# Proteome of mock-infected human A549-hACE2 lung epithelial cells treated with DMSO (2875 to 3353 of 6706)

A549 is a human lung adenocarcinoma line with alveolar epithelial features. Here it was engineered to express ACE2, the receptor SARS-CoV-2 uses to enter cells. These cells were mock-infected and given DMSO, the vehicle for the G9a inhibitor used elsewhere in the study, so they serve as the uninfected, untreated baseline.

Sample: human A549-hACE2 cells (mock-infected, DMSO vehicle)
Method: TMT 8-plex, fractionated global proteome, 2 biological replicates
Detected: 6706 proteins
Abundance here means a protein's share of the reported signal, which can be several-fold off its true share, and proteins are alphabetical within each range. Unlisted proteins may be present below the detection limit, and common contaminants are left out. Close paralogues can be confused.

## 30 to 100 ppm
AARS2; ABCB7; ABCG2; ABR; ABTB3; ACBD6; ACOT13; ADA; ADGRG1; ADI1; ADPRS; AFAP1; AFG2B; AK4; AKAP8; AKR7A2; ALG5; ALX1; ANAPC1; ANKRD17; ANO10; ANO6; ANXA8L1/ANXA8; AP1G2; AP2S1; AP3S1.
AP4E1; APOO; ARF6; ARHGEF12; ARHGEF18; ARID2; ARL2; ARL8A; ARPC1B; ARPP19; ASAH1; ASCC1; ASPSCR1; ASS1; ATG2B; ATM; ATOX1; ATP5F1D; ATP5IF1; ATP6AP1; AUP1; AVEN; AVL9; BAZ2A; BCL2L13; BCS1L.
BDH2; BIN1; BOLA3; BRD2; BUD31; C11orf54; C11orf98; C12orf57; C1GALT1; C2CD5; CAAP1; CAMK2G; CAMSAP2; CARHSP1; CASP3; CBFB; CC2D1B; CCDC137; CCDC25; CCDC51; CCDC88A; CCDC90B; CCPG1; CD151; CD2BP2; CD81.
CD99L2; CDC37L1; CDC40; CDH2; CDKN2AIPNL; CDV3; CEACAM6; CEP131; CERT1; CFDP1; CHAF1A; CHAF1B; CHMP1A; CHMP6; CHMP7; CLPP; CLU; CMC4; CMIP; CNNM4; CNPY2; CNPY3; COA3; COG3; COIL; COMMD9.
CORO7; CPNE2; CRIP1; CTSZ; CTTNBP2NL; CUTA; CUTC; CYB5B; CYB5R1; CYP20A1; CYP2S1; DAB2; DAG1; DBI; DBT; DCAF7; DCK; DCPS; DCTD; DDAH1; DDX47; DDX51; DDX55; DECR2; DFFA; DHODH.
DHRS7B; DHTKD1; DIABLO; DLGAP4; DMAP1; DNAJB4; DNPEP; DOCK9; DPH5; DPH6; DPYSL5; DR1; DVL2; DYNLRB1; EHHADH; EMC3; EMC8; EML1; EPHX2; EPS8; ERCC4; EVPL; EXOSC9; FAM111B; FAM177A1; FHIP2A.
FHOD1; FN1; FNBP4; FNTA; FNTB; FUT8; FYCO1; GABPA; GALNT1; GALNT4; GAN; GCSH; GGPS1; GHITM; GINS1; GINS4; GIT2; GLTP; GNB1; GOLM2; GPRC5A; GTF2F1; GTF3C2; GTF3C3; GTF3C5; GULP1.
H2BC21/H2BC11/H2BC3/…; HACD2; HDDC2; HEBP2; HERC1; HIP1R; HIRIP3; HMCES; HSPA13; HSPG2; HYPK; IFI35; IFT81; ILKAP; IMPDH1; INTS7; IPO11; IRF2BPL; IRF3; KDSR; KIF3B; KNOP1; KYAT3; LAMTOR2; LANCL2; LCMT1.
LHPP; LLGL1; LMAN2L; LNPK; LRSAM1; LSM2; LYAR; MAFK; MAGED1; MAGT1; MAIP1; MAP3K7; MAPK14; MAPK3; MAPK9; MAPRE2; MCCC1; MCM3AP; MCRIP1; ME3; MECP2; MEPCE; MET; METTL14; METTL26; MFN2.
MGME1; MGST3; MKKS; MPHOSPH8; MRI1; MRPL10; MRPL17; MRPL2; MRPL32; MRPL4; MRPL43; MRPL46; MRPL50; MRPS15; MRPS17; MRPS21; MRPS23; MRPS25; MTA1; MTARC2; MTG1; MTX2; NADK2; NAV1; NDUFA6; NDUFA7.
NDUFAF4; NDUFB3; NDUFB5; NDUFS7; NECTIN2; NEDD4; NELFB; NEO1; NFIC; NIPSNAP3A; NIT1; NOB1; NOP53; NOVA1; NPEPL1; NRP2; NUB1; NUDT1; OPLAH; OSGEP; OSMR; OSTF1; OTULIN; OXSM; P3H1; PAFAH1B2.
PARG; PAXX; PBRM1; PCYT1A; PDE12; PDPK1/PDPK2P; PECR; PGGT1B; PHF14; PI4K2A; PIGK; PIP4K2B; PIP4P1; PITPNM1; PKN1; PLBD2; PM20D2; POLR1B; POLR1C; POLR2C; POLR3D; PPAN; PPAT; PPIG; PPIL2; PPM1B.
PPP1R12C; PPP6R1; PREB; PRKAB1; PRPF38B; PRPS2; PRRC2A; PSMG1; PSMG2; PTP4A2; PTPN9; PTPRM; PURA; PVR; PWP2; PYCR2; QRICH1; RAB11FIP1; RAB13; RAB27B; RAB32; RAB3D; RAB5B; RAD23A; RAPGEF6; RAPH1.
RASSF2; RBBP9; RBM5; RBM6; RBM7; RBPMS; RCC1L; RDH13; REPS1; RER1; RHEB; RHOF; RHOT1; RIPK1; RMDN3; RNF114; RNF214; RNPS1; RPE; RPP30; RPP38; RPS23; RPTOR; RRP9; RSF1; RTCA.
RTF2; RTN4IP1; S100A16; SAP30BP; SARM1; SCAF8; SDC1; SDE2; SDF2L1; SEC24D; SEC62; SETD7; SH3BGRL3; SHOC2; SLAIN2; SLC25A15; SLC2A3/SLC2A14; SLC38A2; SMAP1; SMARCB1; SMNDC1; SMPD4; SNAP23; SNF8; SNRPC; SNRPD1.
SNRPG/SNRPGP15; SNU13; SNX17; SP1; SPATS2L; SPG7; SPRYD4; SRBD1; SRCAP; SREK1; SRP19; SRPK1; SRXN1; SSU72; STAMBPL1; STAT6; STK4; STX7; STX8; STXBP1; SUMO2; SUN1; TACO1; TARS2; TCEAL4; TDRD7.
TFCP2; TIMELESS; TIMM8A; TIMM9; TJP2; TK1; TLN2; TMA16; TMED1; TMED3; TMED5; TMEM106B; TMEM263; TMEM30A; TMEM33; TNRC6B; TOM1; TOMM34; TOR3A; TP53BP2; TRAPPC12; TRAPPC8; TRIM32; TRMT5; TUBGCP3; TXN2.
UBASH3B; UBE2V2; UBE4A; UBXN1; UBXN4; UCHL3; UCK2; UFSP2; UHRF1; UHRF2; USP48; UTP11; VAMP3; VEZF1; VIL1; VIPAS39; VKORC1L1; VPS25; VPS36; VPS4B; VPS50; VPS52; VRK2; VTI1B; WASL; WDR26.
WDR62; WDR74; WDR75; WIZ; YTHDC1; ZC3H7B; ZDHHC5; ZMYM2; ZNF609; ZNG1A/ZNG1E/ZNG1C/…; ZWILCH.